## Protein abundance in the human hepatocellular carcinoma cell line SNU-182 [1-515 of 8254]

SNU-182 is a catalogue cell line derived from an adult human hepatocellular carcinoma. Here it was grown in standard culture without treatment and lysed whole, and its proteome was measured by label-free data-independent mass spectrometry. The line was profiled as part of a panel of liver cancer lines that differ in how well differentiated they are and in how strongly interferon-beta slows their growth.

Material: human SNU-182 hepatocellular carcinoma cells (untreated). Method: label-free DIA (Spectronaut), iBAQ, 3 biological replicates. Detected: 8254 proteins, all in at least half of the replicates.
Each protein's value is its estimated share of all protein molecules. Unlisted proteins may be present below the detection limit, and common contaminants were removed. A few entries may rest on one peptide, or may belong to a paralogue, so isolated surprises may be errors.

gene	protein name	amount (ppm)
ACTB	Actin, cytoplasmic 1	89000
H4C1	Histone H4	50000
KRT8	Keratin, type II cytoskeletal 8	34000
KRT18	Keratin, type I cytoskeletal 18	26000
H3C15	Histone H3.2	18000
TUBB4B	Tubulin beta-4B chain	17000
EEF1A1	Elongation factor 1-alpha 1	13000
ANXA2	Annexin A2	12000
PPIA	Peptidyl-prolyl cis-trans isomerase A	7800
HSPB1	Heat shock protein beta-1	7200
TAGLN2	Transgelin-2	6700
HSP90AB1	Heat shock protein HSP 90-beta	6100
PRDX1	Peroxiredoxin-1	5800
PFN1	Profilin-1	5700
ENO1	Alpha-enolase	5500
GAPDH	Glyceraldehyde-3-phosphate dehydrogenase	5300
TUBA1B	Tubulin alpha-1B chain	5300
H1-4	Histone H1.4	5100
MBNL1	Muscleblind-like protein 1	4900
ALDOA	Fructose-bisphosphate aldolase A	4800
NPM1	Nucleophosmin	4300
HSPE1	10 kDa heat shock protein, mitochondrial	4300
HSPA8	Heat shock cognate 71 kDa protein	4200
RPS25	Small ribosomal subunit protein eS25	4200
NME2	Nucleoside diphosphate kinase B	4000
ACTA2	Actin, aortic smooth muscle	4000
HSPD1	60 kDa heat shock protein, mitochondrial	3800
RPS18	Small ribosomal subunit protein uS13	3600
CFL1	Cofilin-1	3600
ANXA5	Annexin A5	3500
KRT19	Keratin, type I cytoskeletal 19	3500
SLC25A5	ADP/ATP translocase 2	3500
RPS28	Small ribosomal subunit protein eS28	3400
MDH2	Malate dehydrogenase, mitochondrial	3300
TUBB	Tubulin beta chain	3300
RPS14	Small ribosomal subunit protein uS11	3300
RANBP1	Ran-specific GTPase-activating protein	3300
TUBB2A	Tubulin beta-2A chain	3300
RPL36	Large ribosomal subunit protein eL36	3300
RAN	GTP-binding nuclear protein Ran	3200
PKM	Pyruvate kinase PKM	3200
HSPA5	Endoplasmic reticulum chaperone BiP	3200
YWHAB	14-3-3 protein beta/alpha	3200
UCHL1	Ubiquitin carboxyl-terminal hydrolase isozyme L1	2900
RPL27	Large ribosomal subunit protein eL27	2900
RDX	Radixin	2900
MIF	Macrophage migration inhibitory factor	2800
RPSA	Small ribosomal subunit protein uS2	2800
RPL13	Large ribosomal subunit protein eL13	2800
PPIB	Peptidyl-prolyl cis-trans isomerase B	2800
RPS3	Small ribosomal subunit protein uS3	2700
RPS9	Small ribosomal subunit protein uS4	2700
SERPINH1	Serpin H1	2700
YWHAZ	14-3-3 protein zeta/delta	2700
HNRNPA2B1	Heterogeneous nuclear ribonucleoproteins A2/B1	2600
RPS13	Small ribosomal subunit protein uS15	2600
UBE2L3	Ubiquitin-conjugating enzyme E2 L3	2600
RPS20	Small ribosomal subunit protein uS10	2600
LDHA	L-lactate dehydrogenase A chain	2500
TPM4	Tropomyosin alpha-4 chain	2500
GSTP1	Glutathione S-transferase P	2500
S100A10	Protein S100-A10	2400
HNRNPA1	Heterogeneous nuclear ribonucleoprotein A1	2400
POTEI	POTE ankyrin domain family member I	2400
HSP90AA1	Heat shock protein HSP 90-alpha	2300
HMGB1	High mobility group protein B1	2300
PDIA3	Protein disulfide-isomerase A3	2300
EZR	Ezrin	2300
TAGLN	Transgelin	2300
RPL14	Large ribosomal subunit protein eL14	2200
RPL7A	Large ribosomal subunit protein eL8	2200
TUBB6	Tubulin beta-6 chain	2200
RPL4	Large ribosomal subunit protein uL4	2200
RPS8	Small ribosomal subunit protein eS8	2100
HNRNPK	Heterogeneous nuclear ribonucleoprotein K	2100
ATP5F1B	ATP synthase F(1) complex subunit beta, mitochondrial	2100
RPLP2	Large ribosomal subunit protein P2	2100
RPL6	Large ribosomal subunit protein eL6	2100
RPL10A	Large ribosomal subunit protein uL1	2100
RPL12	Large ribosomal subunit protein uL11	2100
RPL26	Large ribosomal subunit protein uL24	2000
PGK1	Phosphoglycerate kinase 1	2000
RPL7	Large ribosomal subunit protein uL30	2000
RPS16	Small ribosomal subunit protein uS9	2000
RPL22	Large ribosomal subunit protein eL22	2000
RPS15A	Small ribosomal subunit protein uS8	2000
PTMA	Prothymosin alpha	2000
SRSF3	Serine/arginine-rich splicing factor 3	1900
TPM1	Tropomyosin alpha-1 chain	1900
RPL18	Large ribosomal subunit protein eL18	1900
EIF5A	Eukaryotic translation initiation factor 5A-1	1900
RPS3A	Small ribosomal subunit protein eS1	1900
NCL	Nucleolin	1800
HNRNPC	Heterogeneous nuclear ribonucleoproteins C1/C2	1800
RPL23A	Large ribosomal subunit protein uL23	1800
RPLP0	Large ribosomal subunit protein uL10	1800
ATP5F1A	ATP synthase F(1) complex subunit alpha, mitochondrial	1700
RPL38	Large ribosomal subunit protein eL38	1700
RPS4X	Small ribosomal subunit protein eS4, X isoform	1700
CALD1	Caldesmon	1700
PARK7	Parkinson disease protein 7	1700
RPL27A	Large ribosomal subunit protein uL15	1700
RPS6	Small ribosomal subunit protein eS6	1700
HSPA2	Heat shock-related 70 kDa protein 2	1700
RPL31	Large ribosomal subunit protein eL31	1600
LGALS1	Galectin-1	1600
RPS19	Small ribosomal subunit protein eS19	1600
EIF4A1	Eukaryotic initiation factor 4A-I	1600
ACTN1	Alpha-actinin-1	1600
HSP90B1	Endoplasmin	1600
RPL35	Large ribosomal subunit protein uL29	1600
PRDX4	Peroxiredoxin-4	1500
RPS17	Small ribosomal subunit protein eS17	1500
EEF2	Elongation factor 2	1500
PGAM1	Phosphoglycerate mutase 1	1500
RPL29	Large ribosomal subunit protein eL29	1500
PEBP1	Phosphatidylethanolamine-binding protein 1	1500
P4HB	Protein disulfide-isomerase	1400
VIM	Vimentin	1400
RPS10	Small ribosomal subunit protein eS10	1400
ANXA1	Annexin A1	1400
PRDX2	Peroxiredoxin-2	1400
MDH1	Malate dehydrogenase, cytoplasmic	1400
RPL13A	Large ribosomal subunit protein uL13	1400
AHCY	Adenosylhomocysteinase	1400
RPS27L	Ribosomal protein eS27-like	1400
RACK1	Small ribosomal subunit protein RACK1	1400
PRDX6	Peroxiredoxin-6	1400
FLNA	Filamin-A	1400
EEF1G	Elongation factor 1-gamma	1400
RPL5	Large ribosomal subunit protein uL18	1400
RPS7	Small ribosomal subunit protein eS7	1400
SUB1	Activated RNA polymerase II transcriptional coactivator p15	1300
RPS21	Small ribosomal subunit protein eS21	1300
CLIC1	Chloride intracellular channel protein 1	1300
RPL23	Large ribosomal subunit protein uL14	1300
PDIA6	Protein disulfide-isomerase A6	1300
TPI1	Triosephosphate isomerase	1300
RPL11	Large ribosomal subunit protein uL5	1200
RPL35A	Large ribosomal subunit protein eL33	1200
RPL8	Large ribosomal subunit protein uL2	1200
RPL30	Large ribosomal subunit protein eL30	1200
FSCN1	Fascin	1200
ACTG1	Actin, cytoplasmic 2	1200
RPS11	Small ribosomal subunit protein uS17	1200
RPL34	Large ribosomal subunit protein eL34	1200
EEF1D	Elongation factor 1-delta	1200
FKBP1A	Peptidyl-prolyl cis-trans isomerase FKBP1A	1200
CYCS	Cytochrome c	1200
HNRNPU	Heterogeneous nuclear ribonucleoprotein U	1200
RPL15	Large ribosomal subunit protein eL15	1200
RPLP1	Large ribosomal subunit protein P1	1200
EEF1B2	Elongation factor 1-beta	1200
ACTBL2	Beta-actin-like protein 2	1200
COTL1	Coactosin-like protein	1200
RPL21	Large ribosomal subunit protein eL21	1100
ENO2	Gamma-enolase	1100
YWHAE	14-3-3 protein epsilon	1100
ARHGDIA	Rho GDP-dissociation inhibitor 1	1100
RPL17	Large ribosomal subunit protein uL22	1100
ARF3	ADP-ribosylation factor 3	1100
RPS2	Small ribosomal subunit protein uS5	1000
VCP	Transitional endoplasmic reticulum ATPase	1000
VDAC1	Non-selective voltage-gated ion channel VDAC1	1000
HNRNPH1	Heterogeneous nuclear ribonucleoprotein H	1000
MAPK1	Mitogen-activated protein kinase 1	1000
TXNDC5	Thioredoxin domain-containing protein 5	1000
VDAC2	Non-selective voltage-gated ion channel VDAC2	990
LASP1	LIM and SH3 domain protein 1	990
RPL10	Large ribosomal subunit protein uL16	980
COMT	Catechol O-methyltransferase	970
FUS	RNA-binding protein FUS	970
RPS29	Small ribosomal subunit protein uS14	960
UBE2N	Ubiquitin-conjugating enzyme E2 N	940
YWHAG	14-3-3 protein gamma	930
SUMO2	Small ubiquitin-related modifier 2	930
EIF1AX	Eukaryotic translation initiation factor 1A, X-chromosomal	930
RPL24	Large ribosomal subunit protein eL24	930
S100A13	Protein S100-A13	930
SNRPD2	Small nuclear ribonucleoprotein Sm D2	930
CALR	Calreticulin	930
SRSF1	Serine/arginine-rich splicing factor 1	920
RPS24	Small ribosomal subunit protein eS24	920
CCT3	T-complex protein 1 subunit gamma	920
RAC1	Ras-related C3 botulinum toxin substrate 1	920
RPS5	Small ribosomal subunit protein uS7	920
SSBP1	Single-stranded DNA-binding protein, mitochondrial	910
MYH9	Myosin-9	900
TKT	Transketolase	900
UBE2V1	Ubiquitin-conjugating enzyme E2 variant 1	900
NONO	Non-POU domain-containing octamer-binding protein	890
ANXA3	Annexin A3	890
CCT8	T-complex protein 1 subunit theta	890
PABPC1	Polyadenylate-binding protein 1	890
TMSB4X	Thymosin beta-4	890
TBCA	Tubulin-specific chaperone A	890
CRKL	Crk-like protein	880
TXN	Thioredoxin	860
H2AC20	Histone H2A type 2-C	850
SET	Protein SET	850
ARPC4	Actin-related protein 2/3 complex subunit 4	850
RPS12	Small ribosomal subunit protein eS12	840
RPS23	Small ribosomal subunit protein uS12	840
RPL9	Large ribosomal subunit protein uL6	840
STMN1	Stathmin	830
TUBB1	Tubulin beta-1 chain	810
HNRNPD	Heterogeneous nuclear ribonucleoprotein D0	810
HNRNPA3	Heterogeneous nuclear ribonucleoprotein A3	810
HSPA9	Stress-70 protein, mitochondrial	810
TGM2	Protein-glutamine gamma-glutamyltransferase 2	800
SNRPD3	Small nuclear ribonucleoprotein Sm D3	800
SRSF7	Serine/arginine-rich splicing factor 7	790
LRRC59	Leucine-rich repeat-containing protein 59	790
RPS26	Small ribosomal subunit protein eS26	790
FLNB	Filamin-B	780
RHOA	Transforming protein RhoA	780
HSPA6	Heat shock 70 kDa protein 6	780
YWHAQ	14-3-3 protein theta	770
CCT2	T-complex protein 1 subunit beta	770
SRSF2	Serine/arginine-rich splicing factor 2	760
ACTN4	Alpha-actinin-4	760
BAZ1A	Bromodomain adjacent to zinc finger domain protein 1A	760
PHB1	Prohibitin 1	760
DDX39B	Spliceosome RNA helicase DDX39B	750
RPL3	Large ribosomal subunit protein uL3	750
MYL6	Myosin light polypeptide 6	750
SNRPE	Small nuclear ribonucleoprotein E	740
PSMA7	Proteasome subunit alpha type-7	730
CSTB	Cystatin-B	720
FAU	Ubiquitin-like FUBI-ribosomal protein eS30 fusion protein	720
GLO1	Lactoylglutathione lyase	720
RPL28	Large ribosomal subunit protein eL28	720
CANX	Calnexin	710
RAB7A	Ras-related protein Rab-7a	710
PCBP2	Poly(rC)-binding protein 2	700
RPL19	Large ribosomal subunit protein eL19	700
GNG12	Guanine nucleotide-binding protein G(I)/G(S)/G(O) subunit gamma-12	700
FLNC	Filamin-C	690
RAB1B	Ras-related protein Rab-1B	690
CNN3	Calponin-3	690
PDIA4	Protein disulfide-isomerase A4	690
YBX1	Y-box-binding protein 1	690
SLC25A3	Solute carrier family 25 member 3	680
LDHB	L-lactate dehydrogenase B chain	680
RPS15	Small ribosomal subunit protein uS19	680
PLA2G12B	Group XIIB secretory phospholipase A2-like protein	670
RPL32	Large ribosomal subunit protein eL32	670
MACROH2A1	Core histone macro-H2A.1	660
NUTF2	Nuclear transport factor 2	660
TMSB10	Thymosin beta-10	660
VAPA	Vesicle-associated membrane protein-associated protein A	660
HNRNPM	Heterogeneous nuclear ribonucleoprotein M	660
HINT1	Adenosine 5'-monophosphoramidase HINT1	660
GANAB	Neutral alpha-glucosidase AB	660
CCT6A	T-complex protein 1 subunit zeta	660
EIF4H	Eukaryotic translation initiation factor 4H	660
PHB2	Prohibitin-2	650
ACLY	ATP-citrate synthase	650
DDX5	Probable ATP-dependent RNA helicase DDX5	650
TCP1	T-complex protein 1 subunit alpha	650
PRDX5	Peroxiredoxin-5, mitochondrial	650
PDLIM1	PDZ and LIM domain protein 1	640
H1-5	Histone H1.5	640
CTSD	Cathepsin D	630
ARPC3	Actin-related protein 2/3 complex subunit 3	630
RAB11A	Ras-related protein Rab-11A	630
KRT7	Keratin, type II cytoskeletal 7	620
XRCC6	X-ray repair cross-complementing protein 6	620
ST13	Hsc70-interacting protein	620
CCT4	T-complex protein 1 subunit delta	610
SMS	Spermine synthase	610
FAM110D	Protein FAM110D	600
APRT	Adenine phosphoribosyltransferase	590
HSP90B2P	Putative endoplasmin-like protein	580
HMGB3	High mobility group protein B3	580
CNN2	Calponin-2	580
SRP14	Signal recognition particle 14 kDa protein	570
PSMA1	Proteasome subunit alpha type-1	570
PTBP1	Polypyrimidine tract-binding protein 1	570
PGD	6-phosphogluconate dehydrogenase, decarboxylating	560
XPNPEP3	Xaa-Pro aminopeptidase 3	560
SFPQ	Splicing factor, proline- and glutamine-rich	560
TPT1	Translationally-controlled tumor protein	560
PPA1	Inorganic pyrophosphatase	550
ATP5MG	ATP synthase F(0) complex subunit g, mitochondrial	540
EIF2S3	Eukaryotic translation initiation factor 2 subunit 3	540
SNRPD1	Small nuclear ribonucleoprotein Sm D1	530
GDI2	Rab GDP dissociation inhibitor beta	530
CNN1	Calponin-1	530
GLS	Glutaminase kidney isoform, mitochondrial	520
ISYNA1	Inositol-3-phosphate synthase 1	520
ACP1	Low molecular weight phosphotyrosine protein phosphatase	520
USP14	Ubiquitin carboxyl-terminal hydrolase 14	520
CAPZA1	F-actin-capping protein subunit alpha-1	520
RPN1	Dolichyl-diphosphooligosaccharide--protein glycosyltransferase subunit 1	520
STIP1	Stress-induced-phosphoprotein 1	510
WDR1	WD repeat-containing protein 1	510
ILF3	Interleukin enhancer-binding factor 3	510
CLTC	Clathrin heavy chain 1	510
TUBB3	Tubulin beta-3 chain	510
AHNAK	Neuroblast differentiation-associated protein AHNAK	510
RPL18A	Large ribosomal subunit protein eL20	510
HNRNPAB	Heterogeneous nuclear ribonucleoprotein A/B	500
CCT5	T-complex protein 1 subunit epsilon	500
COX6C	Cytochrome c oxidase subunit 6C	500
ACTR2	Actin-related protein 2	500
GPI	Glucose-6-phosphate isomerase	500
CCT7	T-complex protein 1 subunit eta	500
NEDD8	Ubiquitin-like protein NEDD8	500
ATP5PO	ATP synthase peripheral stalk subunit OSCP, mitochondrial	500
DSTN	Destrin	500
CKAP4	Cytoskeleton-associated protein 4	490
PAICS	Bifunctional phosphoribosylaminoimidazole carboxylase/phosphoribosylaminoimidazole succinocarboxamide synthetase	490
SRP9	Signal recognition particle 9 kDa protein	490
NNMT	Nicotinamide N-methyltransferase	480
GNPDA2	Glucosamine-6-phosphate deaminase 2	480
G3BP1	Ras GTPase-activating protein-binding protein 1	480
ACTR3	Actin-related protein 3	480
SH3BGRL3	SH3 domain-binding glutamic acid-rich-like protein 3	480
PCBP1	Poly(rC)-binding protein 1	480
CAPZB	F-actin-capping protein subunit beta	470
PCMT1	Protein-L-isoaspartate(D-aspartate) O-methyltransferase	470
SYNCRIP	Heterogeneous nuclear ribonucleoprotein Q	470
SEPTIN2	Septin-2	460
PSMA5	Proteasome subunit alpha type-5	460
EIF2S1	Eukaryotic translation initiation factor 2 subunit 1	460
ANXA6	Annexin A6	460
GSTO1	Glutathione S-transferase omega-1	460
FASN	Fatty acid synthase	450
ZYX	Zyxin	450
PGLS	6-phosphogluconolactonase	450
RAP1B	Ras-related protein Rap-1b	450
HSD17B10	3-hydroxyacyl-CoA dehydrogenase type-2	450
ANP32A	Acidic leucine-rich nuclear phosphoprotein 32 family member A	450
UBA1	Ubiquitin-like modifier-activating enzyme 1	450
HSPA4	Heat shock 70 kDa protein 4	450
FKBP3	Peptidyl-prolyl cis-trans isomerase FKBP3	450
PA2G4	Proliferation-associated protein 2G4	450
ATP5ME	ATP synthase F(0) complex subunit e, mitochondrial	450
COX4I1	Cytochrome c oxidase subunit 4 isoform 1, mitochondrial	450
RPL36AL	Ribosomal protein eL42-like	440
UGP2	UTP--glucose-1-phosphate uridylyltransferase	440
HNRNPL	Heterogeneous nuclear ribonucleoprotein L	440
HNRNPDL	Heterogeneous nuclear ribonucleoprotein D-like	440
RBBP4	Histone-binding protein RBBP4	440
PRDX3	Thioredoxin-dependent peroxide reductase, mitochondrial	440
SHMT2	Serine hydroxymethyltransferase, mitochondrial	440
PLS3	Plastin-3	440
ABRACL	Costars family protein ABRACL	430
RARS1	Arginine--tRNA ligase, cytoplasmic	430
COX5B	Cytochrome c oxidase subunit 5B, mitochondrial	430
PRKCSH	Glucosidase 2 subunit beta	430
SEPTIN11	Septin-11	430
ELAVL1	ELAV-like protein 1	430
PDCD5	Programmed cell death protein 5	430
SOD1	Superoxide dismutase [Cu-Zn]	430
NAP1L1	Nucleosome assembly protein 1-like 1	430
PGRMC1	Membrane-associated progesterone receptor component 1	420
SSB	Lupus La protein	420
MYH10	Myosin-10	420
UBE2I	SUMO-conjugating enzyme UBC9	420
CALU	Calumenin	420
DDOST	Dolichyl-diphosphooligosaccharide--protein glycosyltransferase 48 kDa subunit	410
FEN1	Flap endonuclease 1	410
SLC3A2	Amino acid transporter heavy chain SLC3A2	410
PDHB	Pyruvate dehydrogenase E1 component subunit beta, mitochondrial	410
DDX3X	ATP-dependent RNA helicase DDX3X	410
ARF4	ADP-ribosylation factor 4	410
MYL6B	Myosin light chain 6B	410
HADHB	Trifunctional enzyme subunit beta, mitochondrial	400
CKB	Creatine kinase B-type	400
BOLA2	BolA-like protein 2	400
GOT2	Aspartate aminotransferase, mitochondrial	400
SRSF6	Serine/arginine-rich splicing factor 6	400
ANP32B	Acidic leucine-rich nuclear phosphoprotein 32 family member B	390
RPS27	Small ribosomal subunit protein eS27	390
AK2	Adenylate kinase 2, mitochondrial	390
IMPDH2	Inosine-5'-monophosphate dehydrogenase 2	390
SLIRP	SRA stem-loop-interacting RNA-binding protein, mitochondrial	390
SPARC	SPARC	380
PSMB2	Proteasome subunit beta type-2	380
MAPRE1	Microtubule-associated protein RP/EB family member 1	380
ILF2	Interleukin enhancer-binding factor 2	380
PEA15	Astrocytic phosphoprotein PEA-15	380
DYNLL1	Dynein light chain 1, cytoplasmic	380
ATIC	Bifunctional purine biosynthesis protein ATIC	380
TPD52L2	Tumor protein D54	380
IGF2BP3	Insulin-like growth factor 2 mRNA-binding protein 3	370
PCNA	Proliferating cell nuclear antigen	370
TALDO1	Transaldolase	370
CRABP2	Cellular retinoic acid-binding protein 2	370
FUBP1	Far upstream element-binding protein 1	370
PSMA6	Proteasome subunit alpha type-6	360
XRCC5	X-ray repair cross-complementing protein 5	360
HMGA2	High mobility group protein HMGI-C	360
PSMA4	Proteasome subunit alpha type-4	360
FH	Fumarate hydratase, mitochondrial	360
CAPNS1	Calpain small subunit 1	360
CS	Citrate synthase, mitochondrial	350
TPM3	Tropomyosin alpha-3 chain	350
PPP2R1A	Serine/threonine-protein phosphatase 2A 65 kDa regulatory subunit A alpha isoform	350
LSM3	U6 snRNA-associated Sm-like protein LSm3	350
H1-2	Histone H1.2	350
PDLIM7	PDZ and LIM domain protein 7	350
PDAP1	28 kDa heat- and acid-stable phosphoprotein	350
IGF2BP1	Insulin-like growth factor 2 mRNA-binding protein 1	350
H2AC21	Histone H2A type 2-B	350
VCL	Vinculin	350
OLA1	Obg-like ATPase 1	350
ETFB	Electron transfer flavoprotein subunit beta	350
VAT1	Synaptic vesicle membrane protein VAT-1 homolog	340
CLIC4	Chloride intracellular channel protein 4	340
TUFM	Elongation factor Tu, mitochondrial	340
CBX3	Chromobox protein homolog 3	340
RUVBL2	RuvB-like 2	340
SND1	Staphylococcal nuclease domain-containing protein 1	340
PHGDH	D-3-phosphoglycerate dehydrogenase	340
ERP29	Endoplasmic reticulum resident protein 29	340
MSN	Moesin	340
S100A6	Protein S100-A6	340
PSMD11	26S proteasome non-ATPase regulatory subunit 11	330
PTGES3	Prostaglandin E synthase 3	330
RUVBL1	RuvB-like 1	330
SNRNP70	U1 small nuclear ribonucleoprotein 70 kDa	330
ALDOC	Fructose-bisphosphate aldolase C	330
TPM2	Tropomyosin beta chain	330
LMNA	Prelamin-A/C	330
HADHA	Trifunctional enzyme subunit alpha, mitochondrial	330
PSMC2	26S proteasome regulatory subunit 7	330
ALDH7A1	Alpha-aminoadipic semialdehyde dehydrogenase	330
CAP1	Adenylyl cyclase-associated protein 1	330
SFXN1	Sideroflexin-1	330
PRPF19	Pre-mRNA-processing factor 19	330
EEF1A2	Elongation factor 1-alpha 2	330
CMPK1	UMP-CMP kinase	320
PAFAH1B2	Platelet-activating factor acetylhydrolase IB subunit alpha2	320
ATP5PD	ATP synthase peripheral stalk subunit d, mitochondrial	320
DECR1	2,4-dienoyl-CoA reductase [(3E)-enoyl-CoA-producing], mitochondrial	320
SEC22B	Vesicle-trafficking protein SEC22b	320
COL1A1	Collagen alpha-1(I) chain	320
TXNDC17	Thioredoxin domain-containing protein 17	320
OAT	Ornithine aminotransferase, mitochondrial	320
RBMX	RNA-binding motif protein, X chromosome	320
HMGN3	High mobility group nucleosome-binding domain-containing protein 3	320
THBS1	Thrombospondin-1	310
PSMB1	Proteasome subunit beta type-1	310
CTTN	Src substrate cortactin	310
MAT2A	S-adenosylmethionine synthase isoform type-2	310
NME1	Nucleoside diphosphate kinase A	310
CSE1L	Exportin-2	310
RTCB	RNA-splicing ligase RtcB homolog	310
MAP1LC3A	Microtubule-associated protein 1 light chain 3 alpha	310
SEPTIN7	Septin-7	310
PDCD6	Programmed cell death protein 6	310
ATP5F1C	ATP synthase F(1) complex subunit gamma, mitochondrial	310
RCN1	Reticulocalbin-1	310
CDV3	Protein CDV3 homolog	310
ATP5MF	ATP synthase F(0) complex subunit f, mitochondrial	310
RPS6KA3	Ribosomal protein S6 kinase alpha-3	310
GLIPR2	Golgi-associated plant pathogenesis-related protein 1	310
SSR4	Translocon-associated protein subunit delta	310
CDC37	Hsp90 co-chaperone Cdc37	310
TMPO	Lamina-associated polypeptide 2, isoforms beta/gamma	300
SAR1A	Small COPII coat GTPase SAR1A	300
VTA1	Vacuolar protein sorting-associated protein VTA1 homolog	300
KPNB1	Importin subunit beta-1	300
PSMA2	Proteasome subunit alpha type-2	300
GLUD1	Glutamate dehydrogenase 1, mitochondrial	300
PKLR	Pyruvate kinase PKLR	300
ERH	Enhancer of rudimentary homolog	300
HMGA1	High mobility group protein HMG-I/HMG-Y	300
TARS1	Threonine--tRNA ligase 1, cytoplasmic	300
UQCRC1	Cytochrome b-c1 complex subunit 1, mitochondrial	300
COPZ1	Coatomer subunit zeta-1	300
PDHA1	Pyruvate dehydrogenase E1 component subunit alpha, somatic form, mitochondrial	290
EIF6	Eukaryotic translation initiation factor 6	290
IDH1	Isocitrate dehydrogenase [NADP] cytoplasmic	290
PSMC1	26S proteasome regulatory subunit 4	290
MT-CO2	Cytochrome c oxidase subunit 2	290
CBR1	Carbonyl reductase [NADPH] 1	290
DARS1	Aspartate--tRNA ligase, cytoplasmic	290
ALYREF	THO complex subunit 4	290
APEX1	DNA repair nuclease/redox regulator APEX1	280
MAP4	Microtubule-associated protein 4	280
DHX9	ATP-dependent RNA helicase A	280
MATR3	Matrin-3	280
CHCHD2	Coiled-coil-helix-coiled-coil-helix domain-containing protein 2	280
DDX17	Probable ATP-dependent RNA helicase DDX17	280
COX7A2	Cytochrome c oxidase subunit 7A2, mitochondrial	280
SPTAN1	Spectrin alpha chain, non-erythrocytic 1	280
KHDRBS1	KH domain-containing, RNA-binding, signal transduction-associated protein 1	280
PRMT1	Protein arginine N-methyltransferase 1	280
SKP1	S-phase kinase-associated protein 1	280
ANXA4	Annexin A4	280
SCCPDH	Saccharopine dehydrogenase-like oxidoreductase	280
PSMB5	Proteasome subunit beta type-5	270
PSMB6	Proteasome subunit beta type-6	270
HNRNPF	Heterogeneous nuclear ribonucleoprotein F	270
RAB2A	Ras-related protein Rab-2A	270
ACOT9	Acyl-coenzyme A thioesterase 9, mitochondrial	270
TMA7	Translation machinery-associated protein 7	270
PLD3	5'-3' exonuclease PLD3	260
SPTBN1	Spectrin beta chain, non-erythrocytic 1	260
PSMC6	26S proteasome regulatory subunit 10B	260
DHX15	ATP-dependent RNA helicase DHX15	260
ARCN1	Coatomer subunit delta	260
SLC25A24	Mitochondrial adenyl nucleotide antiporter SLC25A24	260
PSMC5	26S proteasome regulatory subunit 8	260
HNRNPH3	Heterogeneous nuclear ribonucleoprotein H3	260
SYAP1	Synapse-associated protein 1	260
JPT2	Jupiter microtubule associated homolog 2	250
ACOT7	Cytosolic acyl coenzyme A thioester hydrolase	250
TXNDC12	Thioredoxin domain-containing protein 12	250
PGRMC2	Membrane-associated progesterone receptor component 2	250
ATP1A1	Sodium/potassium-transporting ATPase subunit alpha-1	250

The epithelial keratins 8 and 18 rank just below actin and histone H4. Keratin 19, a marker often linked to biliary or progenitor-like liver tumour cells, and smooth-muscle actin (ACTA2) are also among the most abundant proteins.